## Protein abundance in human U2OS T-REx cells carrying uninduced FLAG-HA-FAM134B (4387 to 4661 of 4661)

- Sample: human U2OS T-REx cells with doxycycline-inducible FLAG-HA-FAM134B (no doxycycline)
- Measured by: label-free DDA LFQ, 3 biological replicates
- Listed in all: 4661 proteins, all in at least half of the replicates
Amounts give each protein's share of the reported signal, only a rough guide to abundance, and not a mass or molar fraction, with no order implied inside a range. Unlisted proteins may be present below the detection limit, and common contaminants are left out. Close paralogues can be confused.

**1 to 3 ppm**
- ABCC1 [P33527]
- ACAP2 [Q15057]
- ADCK5 [Q3MIX3]
- AFTPH [Q6ULP2]
- AKAP1 [Q92667]
- AKAP10 [O43572]
- AKAP8 [O43823]
- ALKBH7 [Q9BT30]
- ANAPC2 [Q9UJX6]
- ANGEL2 [Q5VTE6]
- ANKRD50 [Q9ULJ7]
- ARHGEF28 [Q8N1W1]
- ARL15 [Q9NXU5]
- ARMC5 [Q96C12]
- ARMH3 [Q5T2E6]
- ARPP19 [P56211]
- ATL1 [Q8WXF7]
- ATM [Q13315]
- ATP2B4 [P23634]
- ATP6V0C [P27449]
- ATRN [O75882]
- B4GALT4 [O60513]
- BLOC1S1 [P78537]
- BLTP3A [Q6BDS2]
- C16orf87 [Q6PH81]
- C1GALT1C1 [Q96EU7]
- C1orf122 [Q6ZSJ8]
- C1orf52 [Q8N6N3]
- C2CD4C [Q8TF44]
- CASTOR2/CASTOR1 [A6NHX0]
- CBX5 [P45973]
- CCDC117 [Q8IWD4]
- CD274 [Q9NZQ7]
- CDAN1 [Q8IWY9]
- CDK5 [Q00535]
- CENATAC [Q86UT8]
- CNOT4 [O95628]
- COBLL1 [Q53SF7]
- COL12A1 [Q99715]
- CWC22 [Q9HCG8]
- CYLD [Q9NQC7]
- DALRD3 [Q5D0E6]
- DCAF12L1/DCAF12L2 [Q5VU92]
- DCAKD [Q8WVC6]
- DDX49 [Q9Y6V7]
- DHRS7B [Q6IAN0]
- DIDO1 [Q9BTC0]
- DNA2 [P51530]
- DNAAF9 [Q5TEA3]
- DNAJB14 [Q8TBM8]
- DNTTIP1 [Q9H147]
- DOCK10 [Q96BY6]
- DROSHA [Q9NRR4]
- DUSP9 [Q99956]
- ECSIT [Q9BQ95]
- ELMOD2 [Q8IZ81]
- ELOA [Q14241]
- ENOSF1 [Q7L5Y1]
- ERCC4 [Q92889]
- EXD2 [Q9NVH0]
- F8A1 [P23610]
- FADS3 [Q9Y5Q0]
- FAM171A1/FAM171A2 [Q5VUB5]
- FAM177A1 [Q8N128]
- FASTKD3 [Q14CZ7]
- FBH1 [Q8NFZ0]
- FBN2 [P35556]
- FBXO5 [Q9UKT4]
- FGF2 [P09038]
- FKBP7 [Q9Y680]
- FLOT1 [O75955]
- FLOT2 [Q14254]
- FMC1/LUC7L2 [Q96HJ9]
- FNDC3B [Q53EP0]
- FRA10AC1 [Q70Z53]
- FRMD6 [Q96NE9]
- GAK [O14976]
- GALNS [P34059]
- GATC [O43716]
- GNA12 [Q03113]
- GNL3 [Q9BVP2]
- GPATCH4 [Q5T3I0]
- GTSE1 [Q9NYZ3]
- HAUS5 [O94927]
- HAUS8 [Q9BT25]
- HEATR3 [Q7Z4Q2]
- HEMK2 [Q9Y5N5]
- HLA-G [P17693]
- HPCAL1/HPCA [P37235]
- HPS1 [Q92902]
- INTS12 [Q96CB8]
- KCNN4 [O15554]
- KCTD10 [Q9H3F6]
- KIAA0930 [Q6ICG6]
- KIF13B/KIF13A [Q9NQT8]
- KIF7 [Q2M1P5]
- LACTB [P83111]
- LAMC2 [Q13753]
- LIAS [O43766]
- LIN9 [Q5TKA1]
- LPIN2 [Q92539]
- LRRC1 [Q9BTT6]
- LRRC8C [Q8TDW0]
- MADD [Q8WXG6]
- MAOA/MAOB [P21397]
- MAPKAP1 [Q9BPZ7]
- MCL1 [Q07820]
- MED11 [Q9P086]
- MED14 [O60244]
- MED24 [O75448]
- MED27 [Q6P2C8]
- MED31 [Q9Y3C7]
- MED6 [O75586]
- MED8 [Q96G25]
- MET/INSR [P08581]
- MICU1 [Q9BPX6]
- MIF4GD [A9UHW6]
- MORC3 [Q14149]
- MRM3 [Q9HC36]
- MSH3 [P20585]
- MTIF2 [P46199]
- MTLN [Q8NCU8]
- MTMR9 [Q96QG7]
- MXRA7 [P84157]
- MYH11 [P35749]
- MYZAP/POLR2M [P0CAP1]
- N4BP1 [O75113]
- NAA20 [P61599]
- NAA30 [Q147X3]
- NHSL3 [Q9P206]
- NKRF [O15226]
- NOC4L [Q9BVI4]
- NOL9 [Q5SY16]
- NPC1 [O15118]
- NSMCE1 [Q8WV22]
- NT5DC3 [Q86UY8]
- OSBPL2 [Q9H1P3]
- OXR1 [Q8N573]
- PANK2 [Q9BZ23]
- PBLD [P30039]
- PDSS1 [Q5T2R2]
- PFKFB3 [Q16875]
- PHKG2 [P15735]
- PJA2 [O43164]
- PLCG2 [P16885]
- PNKP [Q96T60]
- PNMA1 [Q8ND90]
- POGK [Q9P215]
- POLG [P54098]
- POLR1B [Q9H9Y6]
- POLR1E [Q9GZS1]
- PPA2 [Q9H2U2]
- PPIL2 [Q13356]
- PPP1R14C [Q8TAE6]
- PRPF18 [Q99633]
- PRRC2B [Q5JSZ5]
- PTGFRN [Q9P2B2]
- PTPN14 [Q15678]
- PTPN9 [P43378]
- PUS7L [Q9H0K6]
- QPCTL [Q9NXS2]
- R3HDM1 [Q15032]
- RAB2B [Q8WUD1]
- RAD51AP1 [Q96B01]
- RALGAPB [Q86X10]
- RAVER2 [Q9HCJ3]
- RELCH [Q9P260]
- RHOBTB3 [O94955]
- RHOF [Q9HBH0]
- RIOK3 [O14730]
- RNF216 [Q9NWF9]
- RPAIN [Q86UA6]
- RPP14 [O95059]
- RPS6KA4 [O75676]
- RTN1 [Q16799]
- SAV1 [Q9H4B6]
- SHROOM1 [Q2M3G4]
- SLC25A12 [O75746]
- SLC5A3 [P53794]
- SMG7 [Q92540]
- SMPD4 [Q9NXE4]
- SNAPC1 [Q16533]
- SON [P18583]
- SPDL1 [Q96EA4]
- SREK1IP1 [Q8N9Q2]
- SRRD [Q9UH36]
- SRSF10 [O75494]
- STK24 [Q9Y6E0]
- STK33 [Q9BYT3]
- STXBP4 [Q6ZWJ1]
- SUZ12 [Q15022]
- TAF6 [P49848]
- TAF7 [Q15545]
- TANGO6 [Q9C0B7]
- TBC1D10B [Q4KMP7]
- TBC1D2 [Q9BYX2]
- TBC1D2B [Q9UPU7]
- TCEAL1 [Q15170]
- TDRKH [Q9Y2W6]
- TENM3 [Q9P273]
- TEP1 [Q99973]
- TERF2 [Q15554]
- TEX10 [Q9NXF1]
- TIMM29 [Q9BSF4]
- TIPIN [Q9BVW5]
- TOMM20 [Q15388]
- TOMM40 [O96008]
- TOMM7 [Q9P0U1]
- TOPBP1 [Q92547]
- TP53BP2 [Q13625]
- TRIM22 [Q8IYM9]
- TRIM37 [O94972]
- TRIM44 [Q96DX7]
- TRIML2 [Q8N7C3]
- TRIOBP [Q9H2D6]
- TRMT10A [Q8TBZ6]
- TSC22D4 [Q9Y3Q8]
- TSEN54 [Q7Z6J9]
- TSPO [P30536]
- TTL [Q8NG68]
- TUT7 [Q5VYS8]
- TVP23B/TVP23C [Q9NYZ1]
- TWSG1 [Q9GZX9]
- ULK3 [Q6PHR2]
- UNC119 [Q13432]
- URGCP [Q8TCY9]
- USP1 [O94782]
- USP46/USP12 [P62068]
- UTP23 [Q9BRU9]
- VANGL1 [Q8TAA9]
- VPS13A [Q96RL7]
- WARS2 [Q9UGM6]
- WDR74 [Q6RFH5]
- XRCC3 [O43542]
- XYLB [O75191]
- YLPM1 [P49750]
- ZBTB10 [Q96DT7]
- ZFYVE16 [Q7Z3T8]
- ZMYM1 [Q5SVZ6]
- ZNF148 [Q9UQR1]
- ZNF428 [Q96B54]

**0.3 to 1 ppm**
- ACTBL2 [Q562R1]
- AGRN [O00468]
- AP4B1 [Q9Y6B7]
- ARHGEF12 [Q9NZN5]
- CHAF1B [Q13112]
- CLIC3 [O95833]
- FBXW9 [Q5XUX1]
- GSE1 [Q14687]
- HPS6 [Q86YV9]
- IFIT1 [P09914]
- IFT122 [Q9HBG6]
- IMPACT [Q9P2X3]
- KBTBD2 [Q8IY47]
- KIFAP3 [Q92845]
- LIPE [Q05469]
- MINDY3 [Q9H8M7]
- MYEF2 [Q9P2K5]
- NCK2 [O43639]
- NPRL3 [Q12980]
- PKP4 [Q99569]
- POMGNT2 [Q8NAT1]
- SESN2 [P58004]
- SESTD1 [Q86VW0]
- SKA2 [Q8WVK7]
- SMARCA5/SMARCA1 [O60264]
- SPTBN2 [O15020]
- THAP12 [O43422]
- TMEM201 [Q5SNT2]
- TSC1 [Q92574]
- ZC3H7B [Q9UGR2]
- ZYG11B [Q9C0D3]

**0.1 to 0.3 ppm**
- MRPL57 [Q9BQC6]
- S100A9 [P06702]

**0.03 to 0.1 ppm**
- RETREG3 [Q86VR2]